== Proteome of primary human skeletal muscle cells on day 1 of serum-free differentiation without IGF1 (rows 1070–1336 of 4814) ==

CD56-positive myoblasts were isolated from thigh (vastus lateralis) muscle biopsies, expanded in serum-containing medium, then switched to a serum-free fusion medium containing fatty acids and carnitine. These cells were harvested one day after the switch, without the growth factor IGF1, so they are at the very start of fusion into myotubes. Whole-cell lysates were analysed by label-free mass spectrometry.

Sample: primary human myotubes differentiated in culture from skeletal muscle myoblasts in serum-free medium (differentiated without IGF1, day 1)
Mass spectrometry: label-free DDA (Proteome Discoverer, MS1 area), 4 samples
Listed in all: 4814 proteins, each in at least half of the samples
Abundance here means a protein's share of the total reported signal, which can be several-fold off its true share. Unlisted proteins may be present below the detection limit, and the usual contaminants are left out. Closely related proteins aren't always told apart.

Symbol	Protein name	Amount (%)
PSAT1	Phosphoserine aminotransferase	0.018
TAB1	TGF-beta-activated kinase 1 and MAP3K7-binding protein 1	0.018
LAP3	Cytosol aminopeptidase	0.018
COPE	Coatomer subunit epsilon	0.018
BLVRB	Flavin reductase (NADPH)	0.018
MLEC	Malectin	0.017
UGGT1	UDP-glucose:glycoprotein glucosyltransferase 1	0.017
MTDH	Protein LYRIC	0.017
VAPB	Vesicle-associated membrane protein-associated protein B/C	0.017
HSD17B12	Very-long-chain 3-oxoacyl-CoA reductase	0.017
RECQL	ATP-dependent DNA helicase Q1	0.017
AP2A1	AP-2 complex subunit alpha-1	0.017
GPD2	Glycerol-3-phosphate dehydrogenase, mitochondrial	0.017
PSMC4	26S proteasome regulatory subunit 6B	0.017
ELOC	Elongin-C	0.017
TFG	Protein TFG	0.017
PSMD6	26S proteasome non-ATPase regulatory subunit 6	0.017
EIF3H	Eukaryotic translation initiation factor 3 subunit H	0.017
NUDT21	Cleavage and polyadenylation specificity factor subunit 5	0.017
DDX3X	ATP-dependent RNA helicase DDX3X	0.017
SCP2	Sterol carrier protein 2	0.017
COL12A1	Collagen alpha-1(XII) chain	0.017
SEC31A	Protein transport protein Sec31A	0.017
PLOD1	Procollagen-lysine,2-oxoglutarate 5-dioxygenase 1	0.017
SSBP1	Single-stranded DNA-binding protein, mitochondrial	0.017
STX7	Syntaxin-7	0.017
EIF5	Eukaryotic translation initiation factor 5	0.017
DDB1	DNA damage-binding protein 1	0.017
PSMB6	Proteasome subunit beta type-6	0.017
DAZAP1	DAZ-associated protein 1	0.017
RO60	RNA-binding protein RO60	0.017
PSMD2	26S proteasome non-ATPase regulatory subunit 2	0.017
ZNF207	BUB3-interacting and GLEBS motif-containing protein ZNF207	0.017
TMEM167A	Protein kish-A	0.017
UQCRQ	Cytochrome b-c1 complex subunit 8	0.017
CMPK1	UMP-CMP kinase	0.017
CTNNB1	Catenin beta-1	0.017
MAGOHB	Protein mago nashi homolog 2	0.017
PRPF19	Pre-mRNA-processing factor 19	0.017
CRYZ	Quinone oxidoreductase	0.017
CAST	Calpastatin	0.017
COG7	Conserved oligomeric Golgi complex subunit 7	0.017
EIF3K	Eukaryotic translation initiation factor 3 subunit K	0.017
GLRX3	Glutaredoxin-3	0.017
HGS	Hepatocyte growth factor-regulated tyrosine kinase substrate	0.017
ASAH1	Acid ceramidase	0.017
GTPBP2	GTP-binding protein 2	0.017
JAM3	Junctional adhesion molecule C	0.017
GPX8	Probable glutathione peroxidase 8	0.017
FAM114A1	Protein NOXP20	0.017
NAXE	NAD(P)H-hydrate epimerase	0.017
RTN1	Reticulon-1	0.017
TOMM22	Mitochondrial import receptor subunit TOM22 homolog	0.017
CBX5	Chromobox protein homolog 5	0.017
FBL	rRNA 2'-O-methyltransferase fibrillarin	0.017
TWF2	Twinfilin-2	0.017
PSMD1	26S proteasome non-ATPase regulatory subunit 1	0.017
CYBRD1	Plasma membrane ascorbate-dependent reductase CYBRD1	0.017
SCRN1	Secernin-1	0.017
PDLIM4	PDZ and LIM domain protein 4	0.017
C1QBP	Complement component 1 Q subcomponent-binding protein, mitochondrial	0.016
URI1	Unconventional prefoldin RPB5 interactor 1	0.016
IMPA2	Inositol monophosphatase 2	0.016
SRSF5	Serine/arginine-rich splicing factor 5	0.016
HEXB	Beta-hexosaminidase subunit beta	0.016
SRPK2	SRSF protein kinase 2	0.016
MTCH2	Mitochondrial carrier homolog 2	0.016
SAMM50	Sorting and assembly machinery component 50 homolog	0.016
RUVBL1	RuvB-like 1	0.016
PRKRA	Interferon-inducible double-stranded RNA-dependent protein kinase activator A	0.016
MT-CO1	Cytochrome c oxidase subunit 1	0.016
ITGB3	Integrin beta-3	0.016
YIPF4	Protein YIPF4	0.016
LAMB2	Laminin subunit beta-2	0.016
APOO	MICOS complex subunit MIC26	0.016
PLOD3	Multifunctional procollagen lysine hydroxylase and glycosyltransferase LH3	0.016
IMMT	MICOS complex subunit MIC60	0.016
CLIP1	CAP-Gly domain-containing linker protein 1	0.016
MGST3	Glutathione S-transferase 3, mitochondrial	0.016
BAG2	BAG family molecular chaperone regulator 2	0.016
COG4	Conserved oligomeric Golgi complex subunit 4	0.016
OCIAD2	OCIA domain-containing protein 2	0.016
IST1	IST1 homolog	0.016
PITPNA	Phosphatidylinositol transfer protein alpha isoform	0.016
CHMP5	Charged multivesicular body protein 5	0.016
GLOD4	Glyoxalase domain-containing protein 4	0.016
VPS26A	Vacuolar protein sorting-associated protein 26A	0.016
KLHL41	Kelch-like protein 41	0.016
HSPE1	10 kDa heat shock protein, mitochondrial	0.016
SLC25A1	Tricarboxylate transport protein, mitochondrial	0.016
PRCP	Lysosomal Pro-X carboxypeptidase	0.016
SLC39A10	Zinc transporter ZIP10	0.016
LRPAP1	Alpha-2-macroglobulin receptor-associated protein	0.016
MESD	LRP chaperone MESD	0.016
GPX1	Glutathione peroxidase 1	0.016
TCIRG1	V-type proton ATPase 116 kDa subunit a 3	0.016
MARS1	Methionine--tRNA ligase, cytoplasmic	0.016
ABCE1	ATP-binding cassette sub-family E member 1	0.016
AASDHPPT	L-aminoadipate-semialdehyde dehydrogenase-phosphopantetheinyl transferase	0.016
LIMS1	LIM and senescent cell antigen-like-containing domain protein 1	0.016
SEC23A	Protein transport protein Sec23A	0.016
EIF3L	Eukaryotic translation initiation factor 3 subunit L	0.016
DNAJB11	DnaJ homolog subfamily B member 11	0.016
TPR	Nucleoprotein TPR	0.016
EIF3E	Eukaryotic translation initiation factor 3 subunit E	0.016
HIBCH	3-hydroxyisobutyryl-CoA hydrolase, mitochondrial	0.016
HPRT1	Hypoxanthine-guanine phosphoribosyltransferase	0.016
UBE2D1	Ubiquitin-conjugating enzyme E2 D1	0.016
PABPC4	Polyadenylate-binding protein 4	0.016
VCAM1	Vascular cell adhesion protein 1	0.016
DNM1L	Dynamin-1-like protein	0.016
NSF	Vesicle-fusing ATPase	0.016
PPP6R2	Serine/threonine-protein phosphatase 6 regulatory subunit 2	0.016
ADD1	Alpha-adducin	0.016
QARS1	Glutamine--tRNA ligase	0.016
HPCAL1	Hippocalcin-like protein 1	0.016
PURB	Transcriptional regulator protein Pur-beta	0.016
PEPD	Xaa-Pro dipeptidase	0.016
RANGAP1	Ran GTPase-activating protein 1	0.015
SRC	Proto-oncogene tyrosine-protein kinase Src	0.015
BCL2L13	Bcl-2-like protein 13	0.015
OXSR1	Serine/threonine-protein kinase OSR1	0.015
HOMER3	Homer protein homolog 3	0.015
PRKCA	Protein kinase C alpha type	0.015
CRTAP	Cartilage-associated protein	0.015
GATD3B	Glutamine amidotransferase-like class 1 domain-containing protein 3B, mitochondrial	0.015
DNAJC9	DnaJ homolog subfamily C member 9	0.015
PPIC	Peptidyl-prolyl cis-trans isomerase C	0.015
FXR1	RNA-binding protein FXR1	0.015
LRRC17	Leucine-rich repeat-containing protein 17	0.015
CAV2	Caveolin-2	0.015
NCAM1	Neural cell adhesion molecule 1	0.015
NEDD8	Ubiquitin-like protein NEDD8	0.015
MYH13	Myosin-13	0.015
PDLIM1	PDZ and LIM domain protein 1	0.015
UBE2L5	Ubiquitin-conjugating enzyme E2 L5	0.015
EDF1	Endothelial differentiation-related factor 1	0.015
ATP6V0A4	V-type proton ATPase 116 kDa subunit a 4	0.015
ILK	Scaffold protein ILK	0.015
RFTN1	Raftlin	0.015
PLRG1	Pleiotropic regulator 1	0.015
CHCHD3	MICOS complex subunit MIC19	0.015
NIPSNAP1	Protein NipSnap homolog 1	0.015
CSNK2B	Casein kinase II subunit beta	0.015
NDUFA10	NADH dehydrogenase [ubiquinone] 1 alpha subcomplex subunit 10, mitochondrial	0.015
SSRP1	FACT complex subunit SSRP1	0.015
CSNK2A1	Casein kinase II subunit alpha	0.015
APOOL	MICOS complex subunit MIC27	0.015
MYO1B	Unconventional myosin-Ib	0.015
FTH1	Ferritin heavy chain	0.015
RHEB	GTP-binding protein Rheb	0.015
LSS	Lanosterol synthase	0.015
ACOT13	Acyl-coenzyme A thioesterase 13	0.015
NAPA	Alpha-soluble NSF attachment protein	0.015
SARS2	Serine--tRNA ligase, mitochondrial	0.015
LPP	Lipoma-preferred partner	0.015
MAT2B	Methionine adenosyltransferase 2 subunit beta	0.015
NUTF2	Nuclear transport factor 2	0.015
SCAMP2	Secretory carrier-associated membrane protein 2	0.015
RBM27	RNA-binding protein 27	0.015
MEST	Mesoderm-specific transcript homolog protein	0.015
DRAP1	Dr1-associated corepressor	0.015
PFDN4	Prefoldin subunit 4	0.015
SNRPA1	U2 small nuclear ribonucleoprotein A'	0.015
EIF2B1	Translation initiation factor eIF2B subunit alpha	0.015
GLG1	Golgi apparatus protein 1	0.015
PRPF8	Pre-mRNA-processing-splicing factor 8	0.015
GNG5	Guanine nucleotide-binding protein G(I)/G(S)/G(O) subunit gamma-5	0.015
DDAH1	N(G),N(G)-dimethylarginine dimethylaminohydrolase 1	0.015
PSMD14	26S proteasome non-ATPase regulatory subunit 14	0.015
IPO7	Importin-7	0.015
ECI2	Enoyl-CoA delta isomerase 2	0.015
EIF3I	Eukaryotic translation initiation factor 3 subunit I	0.015
LANCL1	Glutathione S-transferase LANCL1	0.015
RNPS1	RNA-binding protein with serine-rich domain 1	0.015
ARPC1A	Actin-related protein 2/3 complex subunit 1A	0.015
MACROD1	ADP-ribose glycohydrolase MACROD1	0.015
HSD17B10	3-hydroxyacyl-CoA dehydrogenase type-2	0.015
FN1	Fibronectin	0.015
PLXNA1	Plexin-A1	0.015
TM9SF4	Transmembrane 9 superfamily member 4	0.015
HSD17B4	Peroxisomal multifunctional enzyme type 2	0.015
OSBP	Oxysterol-binding protein 1	0.015
UBA2	SUMO-activating enzyme subunit 2	0.015
SCO1	Protein SCO1 homolog, mitochondrial	0.015
EPB41L2	Band 4.1-like protein 2	0.015
RPA2	Replication protein A 32 kDa subunit	0.015
PLAA	Phospholipase A-2-activating protein	0.015
EIF4G1	Eukaryotic translation initiation factor 4 gamma 1	0.015
ITGAV	Integrin alpha-V	0.014
PLA2G15	Lysosomal phospholipase A and acyltransferase	0.014
UQCR10	Cytochrome b-c1 complex subunit 9	0.014
MARCKSL1	MARCKS-related protein	0.014
SLC25A11	Mitochondrial 2-oxoglutarate/malate carrier protein	0.014
ACOT9	Acyl-coenzyme A thioesterase 9, mitochondrial	0.014
UCHL5	Ubiquitin carboxyl-terminal hydrolase isozyme L5	0.014
SLC16A1	Monocarboxylate transporter 1	0.014
FYCO1	FYVE and coiled-coil domain-containing protein 1	0.014
DDX6	Probable ATP-dependent RNA helicase DDX6	0.014
DPYSL3	Dihydropyrimidinase-related protein 3	0.014
PAWR	PRKC apoptosis WT1 regulator protein	0.014
SNX3	Sorting nexin-3	0.014
SLC44A2	Choline transporter-like protein 2	0.014
SAR1B	Small COPII coat GTPase SAR1B	0.014
KPNA4	Importin subunit alpha-3	0.014
SOD2	Superoxide dismutase [Mn], mitochondrial	0.014
ZRANB2	Zinc finger Ran-binding domain-containing protein 2	0.014
FAM3C	Protein FAM3C	0.014
DBN1	Drebrin	0.014
SRSF4	Serine/arginine-rich splicing factor 4	0.014
GPR89B	Golgi pH regulator B	0.014
CNP	2',3'-cyclic-nucleotide 3'-phosphodiesterase	0.014
OAT	Ornithine aminotransferase, mitochondrial	0.014
TNNT1	Troponin T, slow skeletal muscle	0.014
SEC16A	Protein transport protein Sec16A	0.014
MALT1	Mucosa-associated lymphoid tissue lymphoma translocation protein 1	0.014
PSMD10	26S proteasome non-ATPase regulatory subunit 10	0.014
AKR1A1	Aldo-keto reductase family 1 member A1	0.014
CHMP3	Charged multivesicular body protein 3	0.014
SGPL1	Sphingosine-1-phosphate lyase 1	0.014
RBM14	RNA-binding protein 14	0.014
PSMD5	26S proteasome non-ATPase regulatory subunit 5	0.014
NMT1	Glycylpeptide N-tetradecanoyltransferase 1	0.014
RAB12	Ras-related protein Rab-12	0.014
IMPA1	Inositol monophosphatase 1	0.014
ENAH	Protein enabled homolog	0.014
UBE2M	NEDD8-conjugating enzyme Ubc12	0.014
CCN2	CCN family member 2	0.014
RAB23	Ras-related protein Rab-23	0.014
PTGES2	Prostaglandin E synthase 2	0.014
KARS1	Lysine--tRNA ligase	0.014
IFI16	Gamma-interferon-inducible protein 16	0.014
NUDT16	U8 snoRNA-decapping enzyme	0.014
SNU13	NHP2-like protein 1	0.014
RAB21	Ras-related protein Rab-21	0.014
CYB5A	Cytochrome b5	0.014
ENG	Endoglin	0.014
CD99L2	CD99 antigen-like protein 2	0.014
CSTF2	Cleavage stimulation factor subunit 2	0.014
PACSIN2	Protein kinase C and casein kinase substrate in neurons protein 2	0.014
SF3A1	Splicing factor 3A subunit 1	0.014
DNAJA2	DnaJ homolog subfamily A member 2	0.014
ARHGAP17	Rho GTPase-activating protein 17	0.014
EIF3D	Eukaryotic translation initiation factor 3 subunit D	0.014
PDCD4	Programmed cell death protein 4	0.014
QKI	KH domain-containing RNA-binding protein QKI	0.014
GSPT1	Eukaryotic peptide chain release factor GTP-binding subunit ERF3A	0.014
G3BP2	Ras GTPase-activating protein-binding protein 2	0.014
GCLM	Glutamate--cysteine ligase regulatory subunit	0.014
ASL	Argininosuccinate lyase	0.014
ANTXR2	Anthrax toxin receptor 2	0.014
CYC1	Cytochrome c1, heme protein, mitochondrial	0.014
ABCF1	ATP-binding cassette sub-family F member 1	0.014
TGM2	Protein-glutamine gamma-glutamyltransferase 2	0.014
SDHA	Succinate dehydrogenase [ubiquinone] flavoprotein subunit, mitochondrial	0.014
DST	Dystonin	0.014
MAP1A	Microtubule-associated protein 1A	0.014
CD9	CD9 antigen	0.014
GOT1	Aspartate aminotransferase, cytoplasmic	0.014
RPL26L1	Ribosomal protein uL24-like	0.014
SRSF10	Serine/arginine-rich splicing factor 10	0.014
LHPP	Phospholysine phosphohistidine inorganic pyrophosphate phosphatase	0.014
GMFG	Glia maturation factor gamma	0.014
ANTXR1	Anthrax toxin receptor 1	0.013
PPIL4	Peptidyl-prolyl cis-trans isomerase-like 4	0.013
PPA2	Inorganic pyrophosphatase 2, mitochondrial	0.013
TM9SF3	Transmembrane 9 superfamily member 3	0.013